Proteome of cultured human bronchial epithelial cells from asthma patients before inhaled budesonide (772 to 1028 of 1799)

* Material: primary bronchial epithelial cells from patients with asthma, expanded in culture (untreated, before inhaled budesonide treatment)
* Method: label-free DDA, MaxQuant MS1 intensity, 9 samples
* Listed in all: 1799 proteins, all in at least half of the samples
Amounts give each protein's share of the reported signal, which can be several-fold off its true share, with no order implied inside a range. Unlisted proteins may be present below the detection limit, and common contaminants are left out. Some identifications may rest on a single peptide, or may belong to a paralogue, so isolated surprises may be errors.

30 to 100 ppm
* ATP-binding cassette sub-family E member 1 (ABCE1)
* ATP-binding cassette sub-family F member 1 (ABCF1)
* Acetyl-CoA acetyltransferase, mitochondrial (ACAT1)
* Golgi resident protein GCP60 (ACBD3)
* Apoptotic chromatin condensation inducer in the nucleus (ACIN1)
* Aminoacylase-1 (ACY1)
* Double-stranded RNA-specific adenosine deaminase (ADAR)
* Anterior gradient protein 2 homolog (AGR2)
* Apoptosis-inducing factor 1, mitochondrial (AIFM1)
* Aminoacyl tRNA synthase complex-interacting multifunctional protein 1 (AIMP1)
* Aminoacyl tRNA synthase complex-interacting multifunctional protein 2 (AIMP2)
* GTP:AMP phosphotransferase AK3, mitochondrial (AK3)
* Aldehyde dehydrogenase, mitochondrial (ALDH2)
* Delta-1-pyrroline-5-carboxylate dehydrogenase, mitochondrial (ALDH4A1)
* Fructose-bisphosphate aldolase C (ALDOC)
* Acidic leucine-rich nuclear phosphoprotein 32 family member A (ANP32A/ANP32CP)
* AP-2 complex subunit beta (AP2B1)
* AP-2 complex subunit mu (AP2M1)
* Acylamino-acid-releasing enzyme (APEH)
* Apolipoprotein L2 (APOL2)
* ADP-ribosylation factor 5 (ARF5)
* ADP-ribosylation factor GTPase-activating protein 2 (ARFGAP2)
* Rho GTPase-activating protein 1 (ARHGAP1)
* Actin-related protein 2/3 complex subunit 2 (ARPC2)
* Plasma membrane calcium-transporting ATPase 4 (ATP2B4)
* ATP synthase F(1) complex subunit gamma, mitochondrial (ATP5F1C)
* V-type proton ATPase catalytic subunit A (ATP6V1A)
* V-type proton ATPase subunit H (ATP6V1H)
* Apoptosis regulator BAX (BAX)
* Protein bicaudal D homolog 2 (BICD2)
* Biliverdin reductase A (BLVRA)
* Basigin (BSG)
* Multifunctional protein CAD (CAD)
* Calnexin (CANX)
* Calpain-2 catalytic subunit (CAPN2)
* F-actin-capping protein subunit alpha-2 (CAPZA2)
* Caveolae-associated protein 1 (CAVIN1)
* Caveolae-associated protein 3 (CAVIN3)
* Chromobox protein homolog 3 (CBX3)
* Cadherin-1 (CDH1)
* Protein CDV3 homolog (CDV3)
* Centrosomal protein of 170 kDa (CEP170)
* Charged multivesicular body protein 1a (CHMP1A)
* Charged multivesicular body protein 1b (CHMP1B)
* Chromatin target of PRMT1 protein (CHTOP)
* Calponin-3 (CNN3)
* Coatomer subunit zeta-1 (COPZ1)
* Cleavage and polyadenylation specificity factor subunit 7 (CPSF7)
* Cysteine-rich C-terminal protein 1 (CRCT1)
* Exportin-2 (CSE1L)
* Catenin delta-1 (CTNND1)
* NADH-cytochrome b5 reductase 3 (CYB5R3)
* Cytochrome c (CYCS)
* CYFIP-related Rac1 interactor B (CYRIB)
* Drebrin (DBN1)
* Protein DDI1 homolog 2 (DDI2)
* DDRGK domain-containing protein 1 (DDRGK1)
* Protein DEK (DEK)
* Density-regulated protein (DENR)
* Delta(24)-sterol reductase (DHCR24)
* ATP-dependent RNA helicase DHX15 (DHX15)
* H/ACA ribonucleoprotein complex subunit DKC1 (DKC1)
* DnaJ homolog subfamily C member 7 (DNAJC7)
* DnaJ homolog subfamily C member 8 (DNAJC8)
* Dynamin-2 (DNM2)
* Protein dpy-30 homolog (DPY30)
* Developmentally-regulated GTP-binding protein 1 (DRG1)
* Desmoglein-2 (DSG2)
* Cytoplasmic dynein 1 light intermediate chain 1 (DYNC1LI1)
* Dynein light chain roadblock-type 1 (DYNLRB1/DYNLRB2)
* Endothelial differentiation-related factor 1 (EDF1)
* Early endosome antigen 1 (EEA1)
* Eukaryotic translation elongation factor 1 epsilon-1 (EEF1E1)
* 116 kDa U5 small nuclear ribonucleoprotein component (EFTUD2)
* Eukaryotic translation initiation factor 2A (EIF2A)
* Eukaryotic translation initiation factor 3 subunit G (EIF3G)
* Enhancer of rudimentary homolog (ERH)
* Endoplasmic reticulum resident protein 44 (ERP44)
* Envoplakin (EVPL)
* RNA-binding protein EWS (EWSR1)
* Exosome complex component RRP41 (EXOSC4)
* Protein FAM83H (FAM83H)
* Protocadherin Fat 1 (FAT1)
* Flap endonuclease 1 (FEN1)
* Peptidyl-prolyl cis-trans isomerase FKBP3 (FKBP3)
* Peptidyl-prolyl cis-trans isomerase FKBP5 (FKBP5)
* Peptidyl-prolyl cis-trans isomerase FKBP9 (FKBP9/FKBP9P1)
* Far upstream element-binding protein 3 (FUBP3)
* Trifunctional purine biosynthetic protein adenosine-3 (GART)
* GRB10-interacting GYF protein 2 (GIGYF2)
* Glyoxalase domain-containing protein 4 (GLOD4)
* Mannose-1-phosphate guanylyltransferase regulatory subunit alpha (GMPPA)
* GMP synthase [glutamine-hydrolyzing] (GMPS)
* GrpE protein homolog 1, mitochondrial (GRPEL1)
* General transcription factor IIF subunit 1 (GTF2F1)
* Hepatoma-derived growth factor (HDGF)
* Signal peptide peptidase (HM13)
* Heterogeneous nuclear ribonucleoprotein A/B (HNRNPAB)
* 3-hydroxyacyl-CoA dehydrogenase type-2 (HSD17B10)
* Heat shock 70 kDa protein 4L (HSPA4L)
* E3 ubiquitin-protein ligase HUWE1 (HUWE1)
* Isoleucine--tRNA ligase, cytoplasmic (IARS1)
* Inverted formin-2 (INF2)
* Integrin alpha-V (ITGAV)
* La-related protein 4B (LARP4B)
* Leucine--tRNA ligase, cytoplasmic (LARS1)
* Low-density lipoprotein receptor (LDLR)
* Galectin-3-binding protein (LGALS3BP)
* Acyl-protein thioesterase 1 (LYPLA1)
* Acyl-protein thioesterase 2 (LYPLA2)
* Mitogen-activated protein kinase kinase kinase kinase 4 (MAP4K4)
* MAP7 domain-containing protein 1 (MAP7D1)
* MARCKS-related protein (MARCKSL1)
* Methionine--tRNA ligase, cytoplasmic (MARS1)
* Large ribosomal subunit protein bL12m (MRPL12)
* Myotrophin (MTPN)
* Myb-binding protein 1A (MYBBP1A)
* Myosin regulatory light chain 12A (MYL12A/MYL12B/MYL9)
* N-alpha-acetyltransferase 50 (NAA50)
* NEDD8-activating enzyme E1 regulatory subunit (NAE1)
* N-acetyl-D-glucosamine kinase (NAGK)
* RNA cytidine acetyltransferase (NAT10)
* NADH dehydrogenase [ubiquinone] 1 alpha subcomplex subunit 2 (NDUFA2)
* Omega-amidase NIT2 (NIT2)
* Glycylpeptide N-tetradecanoyltransferase 1 (NMT1)
* Nucleoplasmin-3 (NPM3)
* Sterol-4-alpha-carboxylate 3-dehydrogenase, decarboxylating (NSDHL)
* 5'-nucleotidase (NT5E)
* Nuclear pore complex protein Nup93 (NUP93)
* 2-oxoglutarate dehydrogenase complex component E1 (OGDH)
* Dynamin-like GTPase OPA1, mitochondrial (OPA1)
* Optineurin (OPTN)
* Prolyl 4-hydroxylase subunit alpha-1 (P4HA1)
* Polyadenylate-binding protein 4 (PABPC4)
* Platelet-activating factor acetylhydrolase IB subunit alpha2 (PAFAH1B2)
* PALM2-AKAP2 fusion protein (PALM2AKAP2)
* Poly [ADP-ribose] polymerase 1 (PARP1)
* Pyruvate carboxylase, mitochondrial (PC)
* Choline-phosphate cytidylyltransferase A (PCYT1A)
* Programmed cell death protein 10 (PDCD10)
* PDZ and LIM domain protein 7 (PDLIM7)
* Prefoldin subunit 2 (PFDN2)
* Serine/threonine-protein phosphatase PGAM5, mitochondrial (PGAM5)
* 6-phosphogluconolactonase (PGLS)
* Phosphoacetylglucosamine mutase (PGM3)
* D-3-phosphoglycerate dehydrogenase (PHGDH)
* Plakophilin-1 (PKP1)
* 1-phosphatidylinositol 4,5-bisphosphate phosphodiesterase beta-3 (PLCB3)
* Procollagen-lysine,2-oxoglutarate 5-dioxygenase 2 (PLOD2)
* Purine nucleoside phosphorylase (PNP)
* DNA-directed RNA polymerases I, II, and III subunit RPABC1 (POLR2E)
* Peptidyl-prolyl cis-trans isomerase D (PPID)
* Protein phosphatase 1G (PPM1G)
* Protein phosphatase inhibitor 2 family member B (PPP1R2B/PPP1R2)
* Serine/threonine-protein phosphatase 2A 55 kDa regulatory subunit B alpha isoform (PPP2R2A)
* Pre-mRNA-processing-splicing factor 8 (PRPF8)
* Protein PRRC1 (PRRC1)
* Proteasome subunit beta type-7 (PSMB7)
* 26S proteasome regulatory subunit 6A (PSMC3)
* 26S proteasome regulatory subunit 6B (PSMC4)
* 26S proteasome regulatory subunit 10B (PSMC6)
* 26S proteasome non-ATPase regulatory subunit 12 (PSMD12)
* 26S proteasome non-ATPase regulatory subunit 13 (PSMD13)
* 26S proteasome non-ATPase regulatory subunit 14 (PSMD14)
* Proteasome activator complex subunit 3 (PSME3)
* Poly(U)-binding-splicing factor PUF60 (PUF60)
* Partner of Y14 and mago (PYM1)
* Dihydropteridine reductase (QDPR)
* Ras-related protein Rab-14 (RAB14)
* Ras-related protein Rab-18 (RAB18)
* Ras-related protein Rab-21 (RAB21)
* Ras-related protein Rab-3D (RAB3D)
* Ras-related protein Rab-5B (RAB5B)
* Ras-related protein Rab-8A (RAB8A)
* Ras-related protein Ral-A (RALA)
* RNA-binding protein 39 (RBM39)
* RNA-binding motif protein, X chromosome (RBMX/RBMXL1)
* Retinol dehydrogenase 11 (RDH11)
* Transcription factor p65 (RELA)
* Replication protein A 70 kDa DNA-binding subunit (RPA1)
* Large ribosomal subunit protein eL21 (RPL21)
* Large ribosomal subunit protein eL36 (RPL36)
* Large ribosomal subunit protein eL38 (RPL38)
* Dolichyl-diphosphooligosaccharide--protein glycosyltransferase subunit 2 (RPN2)
* Ribosomal protein S6 kinase alpha-1 (RPS6KA1)
* Ras-related protein R-Ras2 (RRAS2)
* RNA-splicing ligase RtcB homolog (RTCB)
* Protein S100-A9 (S100A9)
* Protein S100-P (S100P)
* Serine--tRNA ligase, cytoplasmic (SARS1)
* Secretory carrier-associated membrane protein 1 (SCAMP1)
* Sciellin (SCEL)
* Secernin-1 (SCRN1)
* Syndecan-4 (SDC4)
* Syntenin-1 (SDCBP)
* Vesicle-trafficking protein SEC22b (SEC22B)
* Protein transport protein Sec23A (SEC23A)
* Protein transport protein Sec24C (SEC24C)
* Protein transport protein Sec31A (SEC31A)
* Translocation protein SEC62 (SEC62)
* Small EDRK-rich factor 2 (SERF2)
* Plasminogen activator inhibitor 2 (SERPINB2)
* Serpin B6 (SERPINB6)
* Splicing factor 1 (SF1)
* Splicing factor 3A subunit 1 (SF3A1)
* Splicing factor 3B subunit 3 (SF3B3)
* Mitochondrial 2-oxoglutarate/malate carrier protein (SLC25A11)
* Solute carrier family 2, facilitated glucose transporter member 1 (SLC2A1)
* Sodium bicarbonate cotransporter 3 (SLC4A7)
* SAFB-like transcription modulator (SLTM)
* U5 small nuclear ribonucleoprotein 200 kDa helicase (SNRNP200)
* Sorting nexin-1 (SNX1)
* Sorting nexin-12 (SNX12)
* C-Jun-amino-terminal kinase-interacting protein 4 (SPAG9)
* Signal peptidase complex subunit 3 (SPCS3)
* Proto-oncogene tyrosine-protein kinase Src (SRC)
* Signal recognition particle 19 kDa protein (SRP19)
* Signal recognition particle subunit SRP72 (SRP72)
* Signal recognition particle 9 kDa protein (SRP9)
* Signal recognition particle receptor subunit beta (SRPRB)
* Serine/arginine-rich splicing factor 3 (SRSF3)
* Serine/arginine-rich splicing factor 6 (SRSF6)
* Serine/arginine-rich splicing factor 7 (SRSF7)
* Signal transducer and activator of transcription 3 (STAT3)
* Double-stranded RNA-binding protein Staufen homolog 1 (STAU1)
* Syntaxin-12 (STX12)
* FACT complex subunit SPT16 (SUPT16H)
* Antigen peptide transporter 2 (TAP2)
* Tax1-binding protein 3 (TAX1BP3)
* Transferrin receptor protein 1 (TFRC)
* Thyroid hormone receptor-associated protein 3 (THRAP3)
* THUMP domain-containing protein 1 (THUMPD1)
* Mitochondrial import inner membrane translocase subunit TIM50 (TIMM50)
* Transmembrane protein 43 (TMEM43)
* Transportin-1 (TNPO1)
* Translationally-controlled tumor protein (TPT1)
* Heat shock protein 75 kDa, mitochondrial (TRAP1)
* E3 ubiquitin/ISG15 ligase TRIM25 (TRIM25)
* Cdc42-interacting protein 4 (TRIP10)
* Telomerase RNA component interacting RNase (TRIR)
* Tumor susceptibility gene 101 protein (TSG101)
* Tubulin--tyrosine ligase-like protein 12 (TTLL12)
* Thioredoxin domain-containing protein 5 (TXNDC5)
* Thioredoxin-like protein 1 (TXNL1)
* UDP-N-acetylhexosamine pyrophosphorylase (UAP1)
* Ubiquitin-like modifier-activating enzyme 6 (UBA6)
* Ubiquitin-conjugating enzyme E2 K (UBE2K)
* NEDD8-conjugating enzyme Ubc12 (UBE2M)
* Ubiquitin-conjugating enzyme E2 Z (UBE2Z)
* UBX domain-containing protein 1 (UBXN1)
* Ubiquitin-fold modifier-conjugating enzyme 1 (UFC1)
* E3 UFM1-protein ligase 1 (UFL1)
* Protein unc-45 homolog A (UNC45A)
* Valine--tRNA ligase (VARS1)
* Vacuolar protein sorting-associated protein 35 (VPS35)
* 5'-3' exoribonuclease 2 (XRN2)
* Y-box-binding protein 3 (YBX3)